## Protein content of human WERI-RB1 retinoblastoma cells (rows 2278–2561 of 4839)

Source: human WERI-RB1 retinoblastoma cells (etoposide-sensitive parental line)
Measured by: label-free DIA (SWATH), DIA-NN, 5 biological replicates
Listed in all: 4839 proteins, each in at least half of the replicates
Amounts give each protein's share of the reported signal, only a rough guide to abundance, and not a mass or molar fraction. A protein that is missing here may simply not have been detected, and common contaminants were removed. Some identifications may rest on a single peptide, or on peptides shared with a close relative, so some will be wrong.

Proteasome assembly chaperone 1 (PSMG1): 49 ppm; TP53-binding protein 1 (TP53BP1): 49 ppm; TLE family member 5 (TLE5): 49 ppm; Chromatin assembly factor 1 subunit A (CHAF1A): 49 ppm; Ras-related C3 botulinum toxin substrate 3 (RAC3): 49 ppm; Arf-GAP with SH3 domain, ANK repeat and PH domain-containing protein 1 (ASAP1): 49 ppm; Tyrosine-protein phosphatase non-receptor type 11 (PTPN11): 49 ppm; Cytoplasmic FMR1-interacting protein 1 (CYFIP1/CYFIP2): 49 ppm; Sister chromatid cohesion protein PDS5 homolog B (PDS5B/PDS5A): 49 ppm; Squalene synthase (FDFT1): 49 ppm; NTF2-related export protein 2 (NXT2/NXT1): 49 ppm.
Cleavage and polyadenylation specificity factor subunit 2 (CPSF2): 49 ppm; Dipeptidyl peptidase 3 (DPP3): 49 ppm; Isovaleryl-CoA dehydrogenase, mitochondrial (IVD): 49 ppm; Ribonuclease H2 subunit C (RNASEH2C): 49 ppm; Fructosamine-3-kinase (FN3K): 49 ppm; WD repeat and HMG-box DNA-binding protein 1 (WDHD1): 49 ppm; RNA-binding protein 27 (RBM27): 49 ppm; Dual specificity mitogen-activated protein kinase kinase 1 (MAP2K1/MAP2K2): 49 ppm; Complex I assembly factor ACAD9, mitochondrial (ACAD9): 49 ppm; Coiled-coil domain-containing protein 50 (CCDC50): 49 ppm; HBS1-like protein (HBS1L): 49 ppm.
Isochorismatase domain-containing protein 2 (ISOC2): 49 ppm; Methyl-CpG-binding domain protein 1 (MBD1): 49 ppm; Rab GTPase-binding effector protein 2 (RABEP2): 49 ppm; Mediator of RNA polymerase II transcription subunit 29 (MED29): 49 ppm; Guanine nucleotide-binding protein-like 1 (GNL1): 49 ppm; Acyl-coenzyme A thioesterase 1 (ACOT1/ACOT2): 49 ppm; Procollagen galactosyltransferase 1 (COLGALT1): 49 ppm; EH domain-containing protein 1 (EHD1): 49 ppm; Serine/Arginine-related protein 53 (RSRC1): 48 ppm; M-phase phosphoprotein 8 (MPHOSPH8): 48 ppm; Tubulin beta-2A chain (TUBB2A): 48 ppm.
V-type proton ATPase 116 kDa subunit a 1 (ATP6V0A1): 48 ppm; E3 ubiquitin-protein ligase BRE1B (RNF40): 48 ppm; Ribosomal RNA small subunit methyltransferase NEP1 (EMG1): 48 ppm; Guanine nucleotide-binding protein G(I)/G(S)/G(O) subunit gamma-T2 (GNGT2): 48 ppm; Arpin (ARPIN): 48 ppm; CREB-regulated transcription coactivator 1 (CRTC1): 48 ppm; Ubiquitin carboxyl-terminal hydrolase 9X (USP9X): 48 ppm; Ethylmalonyl-CoA decarboxylase (ECHDC1): 48 ppm; Nucleoporin p58/p45 (NUP58): 48 ppm; Polyamine-modulated factor 1 (PMF1): 48 ppm; Small ribosomal subunit protein mS27 (MRPS27): 48 ppm.
Endoribonuclease LACTB2 (LACTB2): 48 ppm; Mitochondrial carrier homolog 2 (MTCH2): 48 ppm; pre-mRNA 3' end processing protein WDR33 (WDR33): 48 ppm; Mitochondrial carrier homolog 1 (MTCH1): 48 ppm; THUMP domain-containing protein 1 (THUMPD1): 48 ppm; Histone-lysine N-methyltransferase EHMT2 (EHMT2): 48 ppm; Protein BRICK1 (BRK1): 48 ppm; Metaxin-2 (MTX2): 48 ppm; Ras-specific guanine nucleotide-releasing factor RalGPS2 (RALGPS2): 48 ppm; Mitochondrial Rho GTPase 2 (RHOT2): 48 ppm; Protein sidekick-1 (SDK1): 48 ppm.
7SK snRNA methylphosphate capping enzyme (MEPCE): 48 ppm; Cell cycle control protein 50A (TMEM30A): 48 ppm; AP-3 complex subunit beta-1 (AP3B1): 48 ppm; Gem-associated protein 5 (GEMIN5): 48 ppm; Ankyrin repeat domain-containing protein 17 (ANKRD17/ANKHD1): 48 ppm; Protein PML (PML): 48 ppm; Cysteine-rich PDZ-binding protein (CRIPT): 48 ppm; Transmembrane 9 superfamily member 3 (TM9SF3): 48 ppm; PHD finger protein 10 (PHF10): 48 ppm; Uncharacterized protein KIAA1143 (KIAA1143): 48 ppm; Exosome complex component RRP4 (EXOSC2): 48 ppm.
Importin subunit alpha-7 (KPNA6): 48 ppm; Cytosolic iron-sulfur assembly component 2B (CIAO2B): 48 ppm; Prolyl endopeptidase-like (PREPL): 47 ppm; SR-related and CTD-associated factor 8 (SCAF8): 47 ppm; Probable ATP-dependent RNA helicase DDX27 (DDX27): 47 ppm; Haloacid dehalogenase-like hydrolase domain-containing protein 3 (HDHD3): 47 ppm; Transcription cofactor vestigial-like protein 4 (VGLL4): 47 ppm; Chromodomain-helicase-DNA-binding protein 8 (CHD8/CHD2/CHD6/…): 47 ppm; Ribosome biogenesis protein WDR12 (WDR12): 47 ppm; Exportin-7 (XPO7): 47 ppm; Cullin-3 (CUL3): 47 ppm.
Ras-related protein Rap-1A (RAP1A): 47 ppm; Complex III assembly factor LYRM7 (LYRM7): 47 ppm; DNA-directed RNA polymerase II subunit GRINL1A, isoforms 4/5 (POLR2M): 47 ppm; E3 ubiquitin-protein ligase TRIM33 (TRIM33): 47 ppm; Phosphoribosyl pyrophosphate synthase-associated protein 2 (PRPSAP2): 47 ppm; Short coiled-coil protein (SCOC): 47 ppm; Myeloid leukemia factor 2 (MLF2): 47 ppm; F-box only protein 22 (FBXO22): 47 ppm; RNA 3'-terminal phosphate cyclase (RTCA): 47 ppm; Olfactory receptor 4K3 (OR4K3): 47 ppm, found in 3 of 5; Kinetochore protein Spc25 (SPC25): 47 ppm.
DnaJ homolog subfamily B member 6 (DNAJB6): 47 ppm; DNA primase small subunit (PRIM1): 47 ppm; Proline-rich protein 36 (PRR36): 47 ppm; NADPH--cytochrome P450 reductase (POR): 47 ppm; Zinc finger CCCH-type antiviral protein 1 (ZC3HAV1): 47 ppm; Mannose-1-phosphate guanylyltransferase catalytic subunit beta (GMPPB): 47 ppm; CYFIP-related Rac1 interactor A (CYRIA/CYRIB): 47 ppm; CYFIP-related Rac1 interactor B (CYRIB): 47 ppm; 5'-deoxynucleotidase HDDC2 (HDDC2): 46 ppm; ATP-binding cassette sub-family F member 2 (ABCF2): 46 ppm; Transcriptional regulator ATRX (ATRX): 46 ppm.
Monofunctional C1-tetrahydrofolate synthase, mitochondrial (MTHFD1L): 46 ppm; WW domain-binding protein 4 (WBP4): 46 ppm; Stalled ribosome sensor GCN1 (GCN1): 46 ppm; Mediator of RNA polymerase II transcription subunit 10 (MED10): 46 ppm; Nucleoporin Nup43 (NUP43): 46 ppm; Paired amphipathic helix protein Sin3a (SIN3A): 46 ppm; GTP-binding protein RAD (RRAD): 46 ppm; Serine/threonine-protein phosphatase 4 catalytic subunit (PPP4C): 46 ppm; Large ribosomal subunit protein mL62 (MRPL58): 46 ppm; U3 small nucleolar RNA-associated protein 18 homolog (UTP18): 46 ppm; Branched-chain-amino-acid aminotransferase, mitochondrial (BCAT2): 46 ppm.
Microtubule-associated protein 1S (MAP1S): 46 ppm; COP9 signalosome complex subunit 9 (COPS9): 46 ppm; Stromal cell-derived factor 2 (SDF2): 46 ppm; General transcription factor 3C polypeptide 4 (GTF3C4): 46 ppm; Nuclear pore complex protein Nup214 (NUP214): 46 ppm; Rho guanine nucleotide exchange factor 7 (ARHGEF7): 46 ppm; ATPase family AAA domain-containing protein 2 (ATAD2): 46 ppm; Protein transport protein Sec24C (SEC24C): 46 ppm; Bifunctional polynucleotide phosphatase/kinase (PNKP): 46 ppm; Very-long-chain 3-oxoacyl-CoA reductase (HSD17B12): 46 ppm; 5'-3' exonuclease PLD3 (PLD3): 46 ppm.
Follistatin-related protein 1 (FSTL1): 46 ppm; RWD domain-containing protein 1 (RWDD1): 46 ppm; Alkaline phosphatase, tissue-nonspecific isozyme (ALPL): 46 ppm; Protein ENL (MLLT1): 46 ppm; Alanine aminotransferase 2 (GPT2): 46 ppm; Electrogenic aspartate/glutamate antiporter SLC25A12, mitochondrial (SLC25A12): 46 ppm; Coronin-2B (CORO2B): 46 ppm; 5'-nucleotidase domain-containing protein 1 (NT5DC1): 46 ppm; Capping protein-inhibiting regulator of actin dynamics (CRACD): 46 ppm; Ragulator complex protein LAMTOR2 (LAMTOR2): 46 ppm; Cytosolic iron-sulfur assembly component 2A (CIAO2A): 46 ppm.
Kinesin-like protein KIF11 (KIF11): 46 ppm; 2-iminobutanoate/2-iminopropanoate deaminase (RIDA): 46 ppm; Tudor-interacting repair regulator protein (NUDT16L1): 46 ppm; Peptidyl-prolyl cis-trans isomerase FKBP8 (FKBP8): 46 ppm; GTPase NRas (NRAS/HRAS): 45 ppm; DNA replication complex GINS protein PSF3 (GINS3): 45 ppm; Adaptin ear-binding coat-associated protein 1 (NECAP1): 45 ppm; Nucleolar protein 14 (NOP14): 45 ppm; Guanine nucleotide-binding protein G(i) subunit alpha-3 (GNAI3): 45 ppm; SWI/SNF-related matrix-associated actin-dependent regulator of chromatin subfamily A containing DEAD/H box 1 (SMARCAD1): 45 ppm; Rac GTPase-activating protein 1 (RACGAP1): 45 ppm.
Transportin-3 (TNPO3): 45 ppm; Bcl-2-like protein 13 (BCL2L13): 45 ppm; Dynamin-like GTPase OPA1, mitochondrial (OPA1): 45 ppm; Kinesin-like protein KIFC1 (KIFC1): 45 ppm; Adrenodoxin, mitochondrial (FDX1): 45 ppm; Laminin subunit beta-1 (LAMB1): 45 ppm; PHD finger protein 14 (PHF14): 45 ppm; Phosphoribosyltransferase domain-containing protein 1 (PRTFDC1): 45 ppm; cAMP-dependent protein kinase type II-beta regulatory subunit (PRKAR2B/PRKAR2A): 45 ppm; Mitochondrial Rho GTPase 1 (RHOT1): 45 ppm; Ferritin heavy chain (FTH1): 45 ppm.
Histone-lysine N-methyltransferase EZH2 (EZH2): 45 ppm; Signal recognition particle subunit SRP72 (SRP72): 45 ppm; Transmembrane emp24 domain-containing protein 9 (TMED9): 45 ppm; Intraflagellar transport protein 25 homolog (IFT25): 45 ppm; YTH domain-containing family protein 2 (YTHDF2): 45 ppm; Sulfotransferase 1A2 (SULT1A2/SULT1A1): 45 ppm; UDP-N-acetylhexosamine pyrophosphorylase-like protein 1 (UAP1L1): 45 ppm; Sorting nexin-5 (SNX5): 45 ppm; Lipid droplet-regulating VLDL assembly factor AUP1 (AUP1): 45 ppm; Nicotinamide phosphoribosyltransferase (NAMPT): 45 ppm; Ubiquitin-like domain-containing CTD phosphatase 1 (UBLCP1): 45 ppm.
POU domain, class 2, transcription factor 1 (POU2F1): 45 ppm; B-cell CLL/lymphoma 9 protein (BCL9): 45 ppm; Ribonucleoprotein PTB-binding 1 (RAVER1): 45 ppm; Terminal uridylyltransferase 4 (TUT4): 45 ppm; Hydroxymethylglutaryl-CoA synthase, cytoplasmic (HMGCS1): 44 ppm; CB1 cannabinoid receptor-interacting protein 1 (CNRIP1): 44 ppm; Cullin-2 (CUL2): 44 ppm; Melanoma-associated antigen D2 (MAGED2): 44 ppm; Pikachurin (EGFLAM): 44 ppm; Zinc finger protein 579 (ZNF579): 44 ppm; Non-structural maintenance of chromosomes element 3 homolog (NSMCE3): 44 ppm.
V-type proton ATPase subunit C 1 (ATP6V1C1): 44 ppm; CCR4-NOT transcription complex subunit 1 (CNOT1): 44 ppm; UDP-N-acetylglucosamine--peptide N-acetylglucosaminyltransferase 110 kDa subunit (OGT): 44 ppm; Chondroitin sulfate proteoglycan 4 (CSPG4): 44 ppm; 2-hydroxyacyl-CoA lyase 2 (ILVBL): 44 ppm; Reticulophagy regulator 3 (RETREG3): 44 ppm; Mitochondrial disaggregase (CLPB): 44 ppm; Ras GTPase-activating-like protein IQGAP2 (IQGAP2): 44 ppm; Dehydrogenase/reductase SDR family member 6 (BDH2): 44 ppm; Serine/threonine-protein phosphatase 2A 56 kDa regulatory subunit epsilon isoform (PPP2R5E): 44 ppm; Zinc finger CCCH-type antiviral protein 1-like (ZC3HAV1L): 44 ppm.
Myeloid-derived growth factor (MYDGF): 44 ppm; Coatomer subunit gamma-1 (COPG1): 44 ppm; Ras-related protein Rab-21 (RAB21): 44 ppm; Activity-dependent neuroprotector homeobox protein (ADNP): 44 ppm; Prolyl 3-hydroxylase OGFOD1 (OGFOD1): 44 ppm; Iron-sulfur cluster assembly 2 homolog, mitochondrial (ISCA2): 44 ppm; Negative elongation factor A (NELFA): 44 ppm; Abl interactor 1 (ABI1/ABI2): 44 ppm; Protein phosphatase 3 catalytic subunit alpha (PPP3CA): 44 ppm; IST1 homolog (IST1): 44 ppm; Insulin gene enhancer protein ISL-1 (ISL1/ISL2): 44 ppm.
Protein Hikeshi (HIKESHI): 44 ppm; Golgin subfamily B member 1 (GOLGB1): 43 ppm; Transcription factor Sp3 (SP3): 43 ppm; NAD(+) hydrolase SARM1 (SARM1): 43 ppm; General transcription factor IIE subunit 1 (GTF2E1): 43 ppm; Dolichol-phosphate mannosyltransferase subunit 1 (DPM1): 43 ppm; Xaa-Arg dipeptidase (PM20D2): 43 ppm; Transmembrane 9 superfamily member 2 (TM9SF2): 43 ppm; GTP-binding protein 1 (GTPBP1): 43 ppm; Striatin-4 (STRN4): 43 ppm; Protein Wiz (WIZ): 43 ppm.
Gamma-aminobutyric acid receptor-associated protein-like 2 (GABARAPL2): 43 ppm; DNA replication complex GINS protein PSF2 (GINS2): 43 ppm; Retinoblastoma-binding protein 5 (RBBP5): 43 ppm; PDZ domain-containing protein GIPC3 (GIPC3/GIPC1): 43 ppm; Calpain-1 catalytic subunit (CAPN1): 43 ppm; Cullin-4B (CUL4B/CUL4A): 43 ppm; Sorting nexin-6 (SNX6): 43 ppm; Cyclin-K (CCNK): 43 ppm; Cation-dependent mannose-6-phosphate receptor (M6PR): 43 ppm; Vesicle-associated membrane protein 3 (VAMP3/VAMP2): 43 ppm; Queuine tRNA-ribosyltransferase accessory subunit 2 (QTRT2): 43 ppm.
Inhibin beta E chain (INHBE): 43 ppm, found in 4 of 5; Neutral amino acid transporter A (SLC1A4): 43 ppm; Thymidine kinase, cytosolic (TK1): 43 ppm; Uncharacterized protein C9orf40 (C9orf40): 43 ppm; Reticulon-1 (RTN1): 43 ppm; Upstream stimulatory factor 2 (USF2): 43 ppm; Adenylate kinase isoenzyme 6 (AK6): 43 ppm; m7GpppX diphosphatase (DCPS): 43 ppm; Casein kinase II subunit alpha' (CSNK2A2): 43 ppm; Exosome complex component RRP41 (EXOSC4): 43 ppm; Inactive C-alpha-formylglycine-generating enzyme 2 (SUMF2): 42 ppm.
Kinetochore protein Spc24 (SPC24): 42 ppm; Beta-hexosaminidase subunit alpha (HEXA): 42 ppm; DNA-directed RNA polymerases I, II, and III subunit RPABC5 (POLR2L): 42 ppm; Sulfhydryl oxidase 2 (QSOX2): 42 ppm; Tether containing UBX domain for GLUT4 (ASPSCR1): 42 ppm; Pituitary tumor-transforming gene 1 protein-interacting protein (PTTG1IP): 42 ppm; Early endosome antigen 1 (EEA1): 42 ppm; 5'-nucleotidase domain-containing protein 2 (NT5DC2): 42 ppm; Protein deacetylase HDAC6 (HDAC6): 42 ppm; Protein transport protein Sec23B (SEC23B): 42 ppm; Calcium/calmodulin-dependent protein kinase type II subunit gamma (CAMK2G): 42 ppm.
Thioredoxin reductase 2, mitochondrial (TXNRD2/TXNRD1): 42 ppm; E3 ubiquitin-protein ligase RNF126 (RNF126): 42 ppm; Sorting nexin-4 (SNX4): 42 ppm; sn-1-specific diacylglycerol lipase ABHD11 (ABHD11): 42 ppm; SEC23-interacting protein (SEC23IP): 42 ppm; Cytokine-like nuclear factor N-PAC (GLYR1): 42 ppm; RNA-binding protein 12B (RBM12B): 42 ppm; Tuftelin-interacting protein 11 (TFIP11): 42 ppm; Armadillo repeat-containing protein 1 (ARMC1): 42 ppm; Large ribosomal subunit protein uL24m (MRPL24): 42 ppm; THO complex subunit 7 (THOC7): 42 ppm.
Formin-binding protein 4 (FNBP4): 42 ppm; ATP-dependent RNA helicase DHX30 (DHX30): 42 ppm; AP-3 complex subunit delta-1 (AP3D1): 42 ppm; Peflin (PEF1): 42 ppm; Zinc finger protein 706 (ZNF706): 42 ppm; Heat shock factor protein 1 (HSF1): 42 ppm; Cyclin-dependent kinase 4 (CDK4): 42 ppm; Actin nucleation-promoting factor WASL (WASL): 42 ppm; A-kinase anchor protein 9 (AKAP9): 42 ppm; Nuclear pore complex protein Nup160 (NUP160): 42 ppm; KIF-binding protein (KIFBP): 42 ppm.
Nardilysin (NRDC): 42 ppm; Mediator of RNA polymerase II transcription subunit 22 (MED22): 42 ppm; Glutathione S-transferase 3, mitochondrial (MGST3): 42 ppm; Synaptojanin-1 (SYNJ1): 42 ppm; Ryanodine receptor 3 (RYR3): 42 ppm; Large ribosomal subunit protein mL46 (MRPL46): 42 ppm; Biorientation of chromosomes in cell division protein 1 (BOD1/BOD1L1): 42 ppm; Polyadenylate-binding protein-interacting protein 2 (PAIP2): 42 ppm; Zinc finger E-box-binding homeobox 1 (ZEB1): 41 ppm; Tubulin polymerization-promoting protein family member 3 (TPPP3): 41 ppm; Endoplasmic reticulum aminopeptidase 1 (ERAP1): 41 ppm.
Transmembrane protein 126A (TMEM126A): 41 ppm; Metastasis-associated protein MTA3 (MTA3/MTA1/MTA2): 41 ppm; Probable ATP-dependent RNA helicase DDX47 (DDX47): 41 ppm; Transcription elongation factor 1 homolog (ELOF1): 41 ppm; Pre-mRNA-splicing factor RBM22 (RBM22): 41 ppm; Kinesin-like protein KIF22 (KIF22): 41 ppm; Cleavage stimulation factor subunit 3 (CSTF3): 41 ppm; Leucine-rich repeat and WD repeat-containing protein 1 (LRWD1): 41 ppm; Serine/threonine-protein phosphatase 4 regulatory subunit 2 (PPP4R2): 41 ppm.